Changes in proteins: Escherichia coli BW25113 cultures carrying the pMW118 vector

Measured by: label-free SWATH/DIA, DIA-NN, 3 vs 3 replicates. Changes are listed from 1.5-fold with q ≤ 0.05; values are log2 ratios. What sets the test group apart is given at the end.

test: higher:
gene name	accession	protein name	log2 fold change	replicates agreeing
zntR	P0ACS5	HTH-type transcriptional regulator ZntR	+3.2	3/3
nmpC	P21420	Putative outer membrane porin protein NmpC	+2.3	3/3
gatD	P0A9S3	Galactitol 1-phosphate 5-dehydrogenase	+1.8	3/3
wbbL	P36667	Rhamnosyltransferase WbbL	+1.6	3/3
ydbK	P52647	Probable pyruvate-flavodoxin oxidoreductase	+1.2	3/3
mcrB	P15005	Type IV methyl-directed restriction enzyme EcoKMcrB subunit	+1.1	3/3
yfdH	P77293	Prophage bactoprenol glucosyl transferase homolog	+1.1	3/3
hspQ	P0AB20	Heat shock protein HspQ	+1.0	3/3
intF	P71298	Prophage integrase IntF	+1.0	3/3
fumC	P05042	Fumarate hydratase class II	+0.9	3/3
prlF	P15373	Antitoxin PrlF	+0.9	3/3
fpr	P28861	Flavodoxin/ferredoxin--NADP reductase	+0.9	3/3
maa	P77791	Maltose O-acetyltransferase	+0.9	3/3
rseB	P0AFX9	Sigma-E factor regulatory protein RseB	+0.9	3/3
pstS	P0AG82	Phosphate-binding protein PstS	+0.9	3/3
srlE	P56580	PTS system glucitol/sorbitol-specific EIIB component	+0.8	3/3
dnaJ	P08622	Chaperone protein DnaJ	+0.8	3/3
yejG	P0AD21	Uncharacterized protein YejG	+0.8	3/3
ghrA	P75913	Glyoxylate/hydroxypyruvate reductase A	+0.8	3/3
ycjX	P76046	Ras-like GTPase YcjX	+0.8	3/3
ygiM	P0ADT8	Uncharacterized protein YgiM	+0.7	3/3
yfeY	P76537	Uncharacterized protein YfeY	+0.7	3/3
hslO	P0A6Y5	33 kDa chaperonin	+0.7	3/3
dnaK	P0A6Y8	Chaperone protein DnaK	+0.7	3/3
ybeL	P0AAT9	Uncharacterized protein YbeL	+0.7	3/3
pstB	P0AAH0	Phosphate import ATP-binding protein PstB	+0.7	3/3
rsxB	P77223	Ion-translocating oxidoreductase complex subunit B	+0.7	3/3
pspB	P0AFM9	Phage shock protein B	+0.6	3/3
yecD	P0ADI7	Isochorismatase family protein YecD	+0.6	3/3
yagU	P0AAA1	Inner membrane protein YagU	+0.6	3/3
yobH	Q2MB16	Uncharacterized protein YobH	+0.6	2/2
gluQ	P27305	Glutamyl-Q tRNA(Asp) synthetase	+0.6	3/3
degP	P0C0V0	Periplasmic serine endoprotease DegP	+0.6	3/3
yffB	P24178	Protein YffB	+0.6	3/3
ynfB	P76170	UPF0482 protein YnfB	+0.6	3/3
dtd	P0A6M4	D-aminoacyl-tRNA deacylase	+0.6	3/3
srlD	P05707	Sorbitol-6-phosphate 2-dehydrogenase	+0.6	3/3
sodA	P00448	Superoxide dismutase [Mn]	+0.6	3/3
insH21/insH1/insH2/…	A0A385XJE6	Transposase InsH for insertion sequence element IS5U	+0.6	3/3

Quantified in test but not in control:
gene	accession	protein	replicates detected
rclB	P75687	Uncharacterized protein RclB	3/3
yafN	Q47156	Antitoxin YafN	3/3

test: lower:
gene	protein id	description	log2 fold change	replicates agreeing
narH/narY	P11349	Respiratory nitrate reductase 1 beta chain	-4.2	3/3
narG	P09152	Respiratory nitrate reductase 1 alpha chain	-3.6	3/3
narK	P10903	Nitrate/nitrite antiporter NarK	-3.3	3/3
ansB	P00805	L-asparaginase 2	-2.5	3/3
grcA	P68066	Autonomous glycyl radical cofactor	-2.5	3/3
tdcC	P0AAD8	Threonine/serine transporter TdcC	-2.4	2/2
tdcE	P42632	PFL-like enzyme TdcE	-2.4	3/3
napA	P33937	Periplasmic nitrate reductase	-1.7	3/3
bioD2	P0A6E9	ATP-dependent dethiobiotin synthetase BioD 2	-1.7	3/3
yqjK	Q47710	Uncharacterized protein YqjK	-1.7	3/3
ykgG	P77433	Uncharacterized protein YkgG	-1.4	3/3
ydfZ	P64463	Putative selenoprotein YdfZ	-1.4	3/3
ompF	P02931	Outer membrane porin F	-1.3	3/3
fecA	P13036	Fe(3+) dicitrate transport protein FecA	-1.3	3/3
gadA/gadB	P69908	Glutamate decarboxylase alpha	-1.3	3/3
lamB	P02943	Maltoporin	-1.3	3/3
ynjE	P78067	Thiosulfate sulfurtransferase YnjE	-1.2	3/3
gldA	P0A9S5	Glycerol dehydrogenase	-1.2	3/3
glpE	P0A6V5	Thiosulfate sulfurtransferase GlpE	-1.2	2/2
hypB	P0AAN3	Hydrogenase maturation factor HypB	-1.1	3/3
pflB	P09373	Formate acetyltransferase 1	-1.1	3/3
garR	P0ABQ2	2-hydroxy-3-oxopropionate reductase	-1.1	3/3
frdC	P0A8Q0	Fumarate reductase subunit C	-1.1	2/2
ibpB	P0C058	Small heat shock protein IbpB	-1.1	3/3
pepE	P0A7C6	Peptidase E	-1.0	3/3
glpC	P0A996	Anaerobic glycerol-3-phosphate dehydrogenase subunit C	-1.0	3/3
glpA	P0A9C0	Anaerobic glycerol-3-phosphate dehydrogenase subunit A	-1.0	3/3
ykgE	P77252	Uncharacterized protein YkgE	-1.0	3/3
ilvC	P05793	Ketol-acid reductoisomerase (NADP(+))	-1.0	3/3
focA	P0AC23	Formate channel FocA	-1.0	3/3
fimA	P04128	Type-1 fimbrial protein, A chain	-0.9	3/3
frdB	P0AC47	Fumarate reductase iron-sulfur subunit	-0.9	3/3
pepT	P29745	Peptidase T	-0.9	3/3
gadC	P63235	Glutamate/gamma-aminobutyrate antiporter	-0.9	3/3
melA	P06720	Alpha-galactosidase	-0.9	3/3
ompC	P06996	Outer membrane porin C	-0.9	3/3
ubiT	P64599	Ubiquinone biosynthesis accessory factor UbiT	-0.9	3/3
lgt	P60955	Phosphatidylglycerol--prolipoprotein diacylglyceryl transferase	-0.9	3/3
glpB	P13033	Anaerobic glycerol-3-phosphate dehydrogenase subunit B	-0.9	3/3
fecE	P15031	Fe(3+) dicitrate transport ATP-binding protein FecE	-0.9	3/3
nrdD	P28903	Anaerobic ribonucleoside-triphosphate reductase	-0.9	3/3
yibF	P0ACA1	Uncharacterized GST-like protein YibF	-0.8	3/3
fucO	P0A9S1	Lactaldehyde reductase	-0.8	2/2
sdhC	P69054	Succinate dehydrogenase cytochrome b556 subunit	-0.8	3/3
ydeN	P77318	Uncharacterized sulfatase YdeN	-0.8	3/3
hybC	P0ACE0	Hydrogenase-2 large chain	-0.8	3/3
frdA	P00363	Fumarate reductase flavoprotein subunit	-0.8	3/3
yfcZ	P0AD33	UPF0381 protein YfcZ	-0.8	3/3
fadL	P10384	Long-chain fatty acid transport protein	-0.7	3/3
malP	P00490	Maltodextrin phosphorylase	-0.7	3/3
fecB	P15028	Fe(3+) dicitrate-binding periplasmic protein FecB	-0.7	3/3
acuI	P26646	Probable acrylyl-CoA reductase AcuI	-0.7	3/3
preT	P76440	NAD-dependent dihydropyrimidine dehydrogenase subunit PreT	-0.7	3/3
malE	P0AEX9	Maltose/maltodextrin-binding periplasmic protein	-0.7	3/3
ompW	P0A915	Outer membrane protein W	-0.7	3/3
malK	P68187	Maltose/maltodextrin import ATP-binding protein MalK	-0.7	3/3
wrbA	P0A8G6	NAD(P)H dehydrogenase (quinone)	-0.6	3/3
yccJ	P0AB14	Uncharacterized protein YccJ	-0.6	3/3
nanM	P39371	N-acetylneuraminate epimerase	-0.6	3/3
guaC	P60560	GMP reductase	-0.6	3/3
pflA	P0A9N4	Pyruvate formate-lyase 1-activating enzyme	-0.6	3/3
ygdI	P65292	Uncharacterized lipoprotein YgdI	-0.6	3/3
yggE	P0ADS6	Uncharacterized protein YggE	-0.6	3/3
exbD	P0ABV2	Biopolymer transport protein ExbD	-0.6	3/3
nupG	P0AFF4	Nucleoside permease NupG	-0.6	3/3

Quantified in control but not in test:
gene name	accession	description	replicates detected
dmsA	P18775	Dimethyl sulfoxide reductase DmsA	3/3
nirD	P0A9I8	Nitrite reductase (NADH) small subunit	3/3
nikA	P33590	Nickel-binding periplasmic protein	3/3
narJ	P0AF26	Nitrate reductase molybdenum cofactor assembly chaperone NarJ	3/3
rnlA	P52129	mRNA endoribonuclease toxin LS	3/3

What differed: CP4-57 prophage deletion vs wild type, both with pMW118 vector. E. coli BW25113 with the cryptic prophage CP4-57 deleted was compared with wild type. Both strains carried the empty plasmid pMW118 and were grown in LB to mid-log phase. CP4-57 is integrated at ssrA, the gene for tmRNA, which rescues stalled ribosomes through trans-translation.

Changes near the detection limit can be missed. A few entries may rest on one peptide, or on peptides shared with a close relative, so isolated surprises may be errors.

Anaerobic and FNR-controlled proteins dominate the decreases: nitrate reductase NarGHJ and the transporter NarK, GrcA, pyruvate formate-lyase, the TdcC and TdcE threonine-degradation proteins, fumarate reductase and anaerobic glycerol-3-phosphate dehydrogenase. These genes are very sensitive to oxygen, so the size of these drops may depend on culture aeration. Chaperones DnaK, DnaJ and HslO and the heat-shock protein HspQ rise modestly.